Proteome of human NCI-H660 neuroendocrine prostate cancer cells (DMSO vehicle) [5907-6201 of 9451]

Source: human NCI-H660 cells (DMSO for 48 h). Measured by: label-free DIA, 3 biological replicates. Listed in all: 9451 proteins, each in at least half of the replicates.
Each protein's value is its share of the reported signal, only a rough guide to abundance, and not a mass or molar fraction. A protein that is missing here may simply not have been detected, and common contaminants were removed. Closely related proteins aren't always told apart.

{"rank": 5907, "gene": "CNST", "amount (ppm)": 13}
{"rank": 5908, "gene": "MTMR3", "amount (ppm)": 13}
{"rank": 5909, "gene": "CELF4", "amount (ppm)": 13}
{"rank": 5910, "gene": "DDX55", "amount (ppm)": 13}
{"rank": 5911, "gene": "SOS1", "amount (ppm)": 13}
{"rank": 5912, "gene": "ADNP2", "amount (ppm)": 13}
{"rank": 5913, "gene": "BBS5", "amount (ppm)": 13}
{"rank": 5914, "gene": "UBAC1", "amount (ppm)": 13}
{"rank": 5915, "gene": "SP100", "amount (ppm)": 13}
{"rank": 5916, "gene": "DCAF11", "amount (ppm)": 13}
{"rank": 5917, "gene": "MAGEC2", "amount (ppm)": 13}
{"rank": 5918, "gene": "NBEA", "amount (ppm)": 13}
{"rank": 5919, "gene": "TSC22D1", "amount (ppm)": 13}
{"rank": 5920, "gene": "TBC1D25", "amount (ppm)": 13}
{"rank": 5921, "gene": "AGAP3", "amount (ppm)": 13}
{"rank": 5922, "gene": "SCLY", "amount (ppm)": 13}
{"rank": 5923, "gene": "LZTS2", "amount (ppm)": 13}
{"rank": 5924, "gene": "MFGE8", "amount (ppm)": 13}
{"rank": 5925, "gene": "CIZ1", "amount (ppm)": 13}
{"rank": 5926, "gene": "VEZT", "amount (ppm)": 13}
{"rank": 5927, "gene": "UTP11", "amount (ppm)": 13}
{"rank": 5928, "gene": "SPINDOC", "amount (ppm)": 13}
{"rank": 5929, "gene": "ZGPAT", "amount (ppm)": 13}
{"rank": 5930, "gene": "BTN1A1", "amount (ppm)": 13}
{"rank": 5931, "gene": "UBA7", "amount (ppm)": 13}
{"rank": 5932, "gene": "CDH2", "amount (ppm)": 13}
{"rank": 5933, "gene": "XIAP", "amount (ppm)": 13}
{"rank": 5934, "gene": "HOMEZ", "amount (ppm)": 13}
{"rank": 5935, "gene": "TCIRG1", "amount (ppm)": 13}
{"rank": 5936, "gene": "GLDC", "amount (ppm)": 13}
{"rank": 5937, "gene": "FRA10AC1", "amount (ppm)": 13}
{"rank": 5938, "gene": "FERRY3", "amount (ppm)": 13}
{"rank": 5939, "gene": "TSKU", "amount (ppm)": 13}
{"rank": 5940, "gene": "PYROXD1", "amount (ppm)": 13}
{"rank": 5941, "gene": "UBR1", "amount (ppm)": 13}
{"rank": 5942, "gene": "UBTD1", "amount (ppm)": 13}
{"rank": 5943, "gene": "ADAT3", "amount (ppm)": 13}
{"rank": 5944, "gene": "POMT2", "amount (ppm)": 13}
{"rank": 5945, "gene": "DCAF16", "amount (ppm)": 13}
{"rank": 5946, "gene": "PRR12", "amount (ppm)": 13}
{"rank": 5947, "gene": "ROMO1", "amount (ppm)": 13}
{"rank": 5948, "gene": "SOS2", "amount (ppm)": 13}
{"rank": 5949, "gene": "CNKSR3", "amount (ppm)": 13}
{"rank": 5950, "gene": "CDK17", "amount (ppm)": 13}
{"rank": 5951, "gene": "GAN", "amount (ppm)": 13}
{"rank": 5952, "gene": "GPN1", "amount (ppm)": 13}
{"rank": 5953, "gene": "LGI2", "amount (ppm)": 13}
{"rank": 5954, "gene": "MLF2", "amount (ppm)": 13}
{"rank": 5955, "gene": "UBE2J2", "amount (ppm)": 13}
{"rank": 5956, "gene": "RBIS", "amount (ppm)": 13}
{"rank": 5957, "gene": "DST", "amount (ppm)": 13}
{"rank": 5958, "gene": "PBLD", "amount (ppm)": 13}
{"rank": 5959, "gene": "ZBTB7B", "amount (ppm)": 13}
{"rank": 5960, "gene": "DTL", "amount (ppm)": 13}
{"rank": 5961, "gene": "MCF2L", "amount (ppm)": 13}
{"rank": 5962, "gene": "CDK11A", "amount (ppm)": 13}
{"rank": 5963, "gene": "SLC26A11", "amount (ppm)": 13}
{"rank": 5964, "gene": "NDUFAF8", "amount (ppm)": 13}
{"rank": 5965, "gene": "MORF4L2", "amount (ppm)": 13}
{"rank": 5966, "gene": "ZBED5", "amount (ppm)": 13}
{"rank": 5967, "gene": "ARPP19", "amount (ppm)": 13}
{"rank": 5968, "gene": "NOM1", "amount (ppm)": 13}
{"rank": 5969, "gene": "WDCP", "amount (ppm)": 13}
{"rank": 5970, "gene": "NCBP2AS2", "amount (ppm)": 13}
{"rank": 5971, "gene": "ZHX2", "amount (ppm)": 13}
{"rank": 5972, "gene": "NUB1", "amount (ppm)": 13}
{"rank": 5973, "gene": "LMBRD2", "amount (ppm)": 13}
{"rank": 5974, "gene": "PGPEP1", "amount (ppm)": 13}
{"rank": 5975, "gene": "MTMR14", "amount (ppm)": 13}
{"rank": 5976, "gene": "SLC16A1", "amount (ppm)": 13}
{"rank": 5977, "gene": "INSR", "amount (ppm)": 13}
{"rank": 5978, "gene": "TMUB1", "amount (ppm)": 13}
{"rank": 5979, "gene": "EPC1", "amount (ppm)": 13}
{"rank": 5980, "gene": "LRRC8C", "amount (ppm)": 13}
{"rank": 5981, "gene": "PNKD", "amount (ppm)": 13}
{"rank": 5982, "gene": "DGCR2", "amount (ppm)": 13}
{"rank": 5983, "gene": "PLEKHA5", "amount (ppm)": 13}
{"rank": 5984, "gene": "AP3M2", "amount (ppm)": 13}
{"rank": 5985, "gene": "GNA12", "amount (ppm)": 13}
{"rank": 5986, "gene": "LIG4", "amount (ppm)": 13}
{"rank": 5987, "gene": "GPATCH1", "amount (ppm)": 13}
{"rank": 5988, "gene": "MMS22L", "amount (ppm)": 13}
{"rank": 5989, "gene": "ARHGAP21", "amount (ppm)": 13}
{"rank": 5990, "gene": "EBAG9", "amount (ppm)": 13}
{"rank": 5991, "gene": "ALDOC", "amount (ppm)": 13}
{"rank": 5992, "gene": "ATG2A", "amount (ppm)": 13}
{"rank": 5993, "gene": "RAB17", "amount (ppm)": 13}
{"rank": 5994, "gene": "IVD", "amount (ppm)": 13}
{"rank": 5995, "gene": "NF2", "amount (ppm)": 13}
{"rank": 5996, "gene": "APBA2", "amount (ppm)": 13}
{"rank": 5997, "gene": "PRDM2", "amount (ppm)": 13}
{"rank": 5998, "gene": "THTPA", "amount (ppm)": 13}
{"rank": 5999, "gene": "SLMAP", "amount (ppm)": 13}
{"rank": 6000, "gene": "SERAC1", "amount (ppm)": 13}
{"rank": 6001, "gene": "N4BP1", "amount (ppm)": 13}
{"rank": 6002, "gene": "SLC37A3", "amount (ppm)": 13}
{"rank": 6003, "gene": "TMEM135", "amount (ppm)": 13}
{"rank": 6004, "gene": "FHIP1B", "amount (ppm)": 13}
{"rank": 6005, "gene": "RNF141", "amount (ppm)": 13}
{"rank": 6006, "gene": "GAB2", "amount (ppm)": 13}
{"rank": 6007, "gene": "LGMN", "amount (ppm)": 13}
{"rank": 6008, "gene": "CEP85", "amount (ppm)": 13}
{"rank": 6009, "gene": "OSGEPL1", "amount (ppm)": 13}
{"rank": 6010, "gene": "ING4", "amount (ppm)": 13}
{"rank": 6011, "gene": "GPR158", "amount (ppm)": 13}
{"rank": 6012, "gene": "BLOC1S5", "amount (ppm)": 13}
{"rank": 6013, "gene": "TANC1", "amount (ppm)": 13}
{"rank": 6014, "gene": "NPDC1", "amount (ppm)": 13}
{"rank": 6015, "gene": "VPS13B", "amount (ppm)": 13}
{"rank": 6016, "gene": "ASTE1", "amount (ppm)": 13}
{"rank": 6017, "gene": "WDR45", "amount (ppm)": 13}
{"rank": 6018, "gene": "RBP7", "amount (ppm)": 13}
{"rank": 6019, "gene": "CALCOCO2", "amount (ppm)": 13}
{"rank": 6020, "gene": "FBH1", "amount (ppm)": 12}
{"rank": 6021, "gene": "WNT9A", "amount (ppm)": 12}
{"rank": 6022, "gene": "ATF3", "amount (ppm)": 12}
{"rank": 6023, "gene": "SLC39A14", "amount (ppm)": 12}
{"rank": 6024, "gene": "TBC1D13", "amount (ppm)": 12}
{"rank": 6025, "gene": "PITPNM1", "amount (ppm)": 12}
{"rank": 6026, "gene": "ZNF724", "amount (ppm)": 12}
{"rank": 6027, "gene": "CLCC1", "amount (ppm)": 12}
{"rank": 6028, "gene": "MBLAC2", "amount (ppm)": 12}
{"rank": 6029, "gene": "DNMBP", "amount (ppm)": 12}
{"rank": 6030, "gene": "DCAF10", "amount (ppm)": 12}
{"rank": 6031, "gene": "ASH1L", "amount (ppm)": 12}
{"rank": 6032, "gene": "NSMCE1", "amount (ppm)": 12}
{"rank": 6033, "gene": "ROR2", "amount (ppm)": 12}
{"rank": 6034, "gene": "HPCAL4", "amount (ppm)": 12}
{"rank": 6035, "gene": "EML3", "amount (ppm)": 12}
{"rank": 6036, "gene": "ABHD4", "amount (ppm)": 12}
{"rank": 6037, "gene": "BCR", "amount (ppm)": 12}
{"rank": 6038, "gene": "PTPRJ", "amount (ppm)": 12}
{"rank": 6039, "gene": "NUDT12", "amount (ppm)": 12}
{"rank": 6040, "gene": "PARP4", "amount (ppm)": 12}
{"rank": 6041, "gene": "SH3BGR", "amount (ppm)": 12}
{"rank": 6042, "gene": "MEF2D", "amount (ppm)": 12}
{"rank": 6043, "gene": "EGFL7", "amount (ppm)": 12}
{"rank": 6044, "gene": "SEMA4C", "amount (ppm)": 12}
{"rank": 6045, "gene": "USE1", "amount (ppm)": 12}
{"rank": 6046, "gene": "TYW5", "amount (ppm)": 12}
{"rank": 6047, "gene": "TMA16", "amount (ppm)": 12}
{"rank": 6048, "gene": "ATG4C", "amount (ppm)": 12}
{"rank": 6049, "gene": "SLC30A5", "amount (ppm)": 12}
{"rank": 6050, "gene": "MND1", "amount (ppm)": 12}
{"rank": 6051, "gene": "FBXW2", "amount (ppm)": 12}
{"rank": 6052, "gene": "GLTP", "amount (ppm)": 12}
{"rank": 6053, "gene": "FAM171A2", "amount (ppm)": 12}
{"rank": 6054, "gene": "YPEL5", "amount (ppm)": 12}
{"rank": 6055, "gene": "TRIM3", "amount (ppm)": 12}
{"rank": 6056, "gene": "PARP14", "amount (ppm)": 12}
{"rank": 6057, "gene": "URGCP", "amount (ppm)": 12}
{"rank": 6058, "gene": "TMEM161B", "amount (ppm)": 12}
{"rank": 6059, "gene": "MGAT4B", "amount (ppm)": 12}
{"rank": 6060, "gene": "ANKRD44", "amount (ppm)": 12}
{"rank": 6061, "gene": "L3MBTL2", "amount (ppm)": 12}
{"rank": 6062, "gene": "C2CD2", "amount (ppm)": 12}
{"rank": 6063, "gene": "PPP2R3B", "amount (ppm)": 12}
{"rank": 6064, "gene": "STARD3NL", "amount (ppm)": 12}
{"rank": 6065, "gene": "FLVCR1", "amount (ppm)": 12}
{"rank": 6066, "gene": "ANAPC2", "amount (ppm)": 12}
{"rank": 6067, "gene": "SZT2", "amount (ppm)": 12}
{"rank": 6068, "gene": "ACTMAP", "amount (ppm)": 12}
{"rank": 6069, "gene": "RAPGEF1", "amount (ppm)": 12}
{"rank": 6070, "gene": "FBXO28", "amount (ppm)": 12}
{"rank": 6071, "gene": "GINS1", "amount (ppm)": 12}
{"rank": 6072, "gene": "ATAD3B", "amount (ppm)": 12}
{"rank": 6073, "gene": "SYT13", "amount (ppm)": 12}
{"rank": 6074, "gene": "DENND1A", "amount (ppm)": 12}
{"rank": 6075, "gene": "LRP12", "amount (ppm)": 12}
{"rank": 6076, "gene": "ITPR1", "amount (ppm)": 12}
{"rank": 6077, "gene": "ZBTB14", "amount (ppm)": 12}
{"rank": 6078, "gene": "ELL", "amount (ppm)": 12}
{"rank": 6079, "gene": "HPS3", "amount (ppm)": 12}
{"rank": 6080, "gene": "ATP13A2", "amount (ppm)": 12}
{"rank": 6081, "gene": "CHKA", "amount (ppm)": 12}
{"rank": 6082, "gene": "QKI", "amount (ppm)": 12}
{"rank": 6083, "gene": "ATXN7L3B", "amount (ppm)": 12}
{"rank": 6084, "gene": "CMPK2", "amount (ppm)": 12}
{"rank": 6085, "gene": "MADD", "amount (ppm)": 12}
{"rank": 6086, "gene": "SLC7A5", "amount (ppm)": 12}
{"rank": 6087, "gene": "SH2B1", "amount (ppm)": 12}
{"rank": 6088, "gene": "POMT1", "amount (ppm)": 12}
{"rank": 6089, "gene": "CBLB", "amount (ppm)": 12}
{"rank": 6090, "gene": "TMEM248", "amount (ppm)": 12}
{"rank": 6091, "gene": "EPHB3", "amount (ppm)": 12}
{"rank": 6092, "gene": "KANSL1", "amount (ppm)": 12}
{"rank": 6093, "gene": "TSSC4", "amount (ppm)": 12}
{"rank": 6094, "gene": "TMCC3", "amount (ppm)": 12}
{"rank": 6095, "gene": "TSR3", "amount (ppm)": 12}
{"rank": 6096, "gene": "CRELD1", "amount (ppm)": 12}
{"rank": 6097, "gene": "GCC2", "amount (ppm)": 12}
{"rank": 6098, "gene": "MPZL1", "amount (ppm)": 12}
{"rank": 6099, "gene": "XRCC3", "amount (ppm)": 12}
{"rank": 6100, "gene": "C1orf52", "amount (ppm)": 12}
{"rank": 6101, "gene": "PCDH1", "amount (ppm)": 12}
{"rank": 6102, "gene": "RERE", "amount (ppm)": 12}
{"rank": 6103, "gene": "ZNF101", "amount (ppm)": 12}
{"rank": 6104, "gene": "CENPH", "amount (ppm)": 12}
{"rank": 6105, "gene": "DCAF12L2", "amount (ppm)": 12}
{"rank": 6106, "gene": "SBF2", "amount (ppm)": 12}
{"rank": 6107, "gene": "MIF4GD", "amount (ppm)": 12}
{"rank": 6108, "gene": "PPCDC", "amount (ppm)": 12}
{"rank": 6109, "gene": "MOCOS", "amount (ppm)": 12}
{"rank": 6110, "gene": "SNX15", "amount (ppm)": 12}
{"rank": 6111, "gene": "ZNF568", "amount (ppm)": 12}
{"rank": 6112, "gene": "SH3BP1", "amount (ppm)": 12}
{"rank": 6113, "gene": "SPATA20", "amount (ppm)": 12}
{"rank": 6114, "gene": "TMEM177", "amount (ppm)": 12}
{"rank": 6115, "gene": "CEP350", "amount (ppm)": 12}
{"rank": 6116, "gene": "AP5Z1", "amount (ppm)": 12}
{"rank": 6117, "gene": "CEP250", "amount (ppm)": 12}
{"rank": 6118, "gene": "MPHOSPH10", "amount (ppm)": 12}
{"rank": 6119, "gene": "SFRP1", "amount (ppm)": 12}
{"rank": 6120, "gene": "DYNC2I2", "amount (ppm)": 12}
{"rank": 6121, "gene": "DYRK1B", "amount (ppm)": 12}
{"rank": 6122, "gene": "TRAPPC14", "amount (ppm)": 12}
{"rank": 6123, "gene": "NOCT", "amount (ppm)": 12}
{"rank": 6124, "gene": "MTMR4", "amount (ppm)": 12}
{"rank": 6125, "gene": "SPHK2", "amount (ppm)": 12}
{"rank": 6126, "gene": "FERMT1", "amount (ppm)": 12}
{"rank": 6127, "gene": "ST6GAL2", "amount (ppm)": 12}
{"rank": 6128, "gene": "RPUSD3", "amount (ppm)": 12}
{"rank": 6129, "gene": "MTMR9", "amount (ppm)": 12}
{"rank": 6130, "gene": "NECTIN2", "amount (ppm)": 12}
{"rank": 6131, "gene": "SOD3", "amount (ppm)": 12}
{"rank": 6132, "gene": "ZFAND5", "amount (ppm)": 12}
{"rank": 6133, "gene": "EIF2AK4", "amount (ppm)": 12}
{"rank": 6134, "gene": "COA4", "amount (ppm)": 12}
{"rank": 6135, "gene": "CHD1", "amount (ppm)": 12}
{"rank": 6136, "gene": "PIKFYVE", "amount (ppm)": 12}
{"rank": 6137, "gene": "OSTM1", "amount (ppm)": 12}
{"rank": 6138, "gene": "EIF4ENIF1", "amount (ppm)": 12}
{"rank": 6139, "gene": "CHKB", "amount (ppm)": 12}
{"rank": 6140, "gene": "KAT2A", "amount (ppm)": 12}
{"rank": 6141, "gene": "DCP2", "amount (ppm)": 12}
{"rank": 6142, "gene": "FOXJ3", "amount (ppm)": 12}
{"rank": 6143, "gene": "LIAS", "amount (ppm)": 12}
{"rank": 6144, "gene": "ZDHHC17", "amount (ppm)": 12}
{"rank": 6145, "gene": "TRAFD1", "amount (ppm)": 12}
{"rank": 6146, "gene": "YIPF6", "amount (ppm)": 12}
{"rank": 6147, "gene": "SYT17", "amount (ppm)": 12}
{"rank": 6148, "gene": "ZNF627", "amount (ppm)": 12}
{"rank": 6149, "gene": "RBL1", "amount (ppm)": 12}
{"rank": 6150, "gene": "VTI1B", "amount (ppm)": 12}
{"rank": 6151, "gene": "CLCN6", "amount (ppm)": 12}
{"rank": 6152, "gene": "RNF121", "amount (ppm)": 12}
{"rank": 6153, "gene": "LPIN1", "amount (ppm)": 12}
{"rank": 6154, "gene": "KIF1B", "amount (ppm)": 12}
{"rank": 6155, "gene": "ZC3H18", "amount (ppm)": 12}
{"rank": 6156, "gene": "GAREM1", "amount (ppm)": 12}
{"rank": 6157, "gene": "FRMD8", "amount (ppm)": 12}
{"rank": 6158, "gene": "MBTD1", "amount (ppm)": 12}
{"rank": 6159, "gene": "RPE", "amount (ppm)": 12}
{"rank": 6160, "gene": "PDCD7", "amount (ppm)": 12}
{"rank": 6161, "gene": "BRF1", "amount (ppm)": 12}
{"rank": 6162, "gene": "ZNF644", "amount (ppm)": 12}
{"rank": 6163, "gene": "MRPL57", "amount (ppm)": 12}
{"rank": 6164, "gene": "ZBTB11", "amount (ppm)": 12}
{"rank": 6165, "gene": "LRIG2", "amount (ppm)": 12}
{"rank": 6166, "gene": "ZNF830", "amount (ppm)": 12}
{"rank": 6167, "gene": "FREM2", "amount (ppm)": 12}
{"rank": 6168, "gene": "GBA2", "amount (ppm)": 12}
{"rank": 6169, "gene": "FAM118B", "amount (ppm)": 12}
{"rank": 6170, "gene": "LRP8", "amount (ppm)": 12}
{"rank": 6171, "gene": "BMP1", "amount (ppm)": 12}
{"rank": 6172, "gene": "PDLIM3", "amount (ppm)": 12}
{"rank": 6173, "gene": "FOXO3", "amount (ppm)": 12}
{"rank": 6174, "gene": "NHLRC3", "amount (ppm)": 12}
{"rank": 6175, "gene": "DDIT4", "amount (ppm)": 12}
{"rank": 6176, "gene": "ZNF143", "amount (ppm)": 12}
{"rank": 6177, "gene": "BTBD9", "amount (ppm)": 12}
{"rank": 6178, "gene": "SAP30L", "amount (ppm)": 12}
{"rank": 6179, "gene": "ESCO2", "amount (ppm)": 12}
{"rank": 6180, "gene": "CRADD", "amount (ppm)": 12}
{"rank": 6181, "gene": "HABP2", "amount (ppm)": 12}
{"rank": 6182, "gene": "CDCP1", "amount (ppm)": 12}
{"rank": 6183, "gene": "ECM1", "amount (ppm)": 12}
{"rank": 6184, "gene": "CRTC2", "amount (ppm)": 12}
{"rank": 6185, "gene": "LAMC1", "amount (ppm)": 12}
{"rank": 6186, "gene": "UBL7", "amount (ppm)": 12}
{"rank": 6187, "gene": "CPEB4", "amount (ppm)": 12}
{"rank": 6188, "gene": "PAH", "amount (ppm)": 12}
{"rank": 6189, "gene": "ADAM22", "amount (ppm)": 12}
{"rank": 6190, "gene": "ZNF689", "amount (ppm)": 12}
{"rank": 6191, "gene": "TIMM10", "amount (ppm)": 12}
{"rank": 6192, "gene": "MANEA", "amount (ppm)": 12}
{"rank": 6193, "gene": "KIF21B", "amount (ppm)": 12}
{"rank": 6194, "gene": "MAGEA10", "amount (ppm)": 12}
{"rank": 6195, "gene": "METTL25", "amount (ppm)": 12}
{"rank": 6196, "gene": "LAMA4", "amount (ppm)": 12}
{"rank": 6197, "gene": "MARCHF6", "amount (ppm)": 12}
{"rank": 6198, "gene": "CYP4V2", "amount (ppm)": 12}
{"rank": 6199, "gene": "PDE7A", "amount (ppm)": 12}
{"rank": 6200, "gene": "TMEM256", "amount (ppm)": 12}
{"rank": 6201, "gene": "MLF1", "amount (ppm)": 12}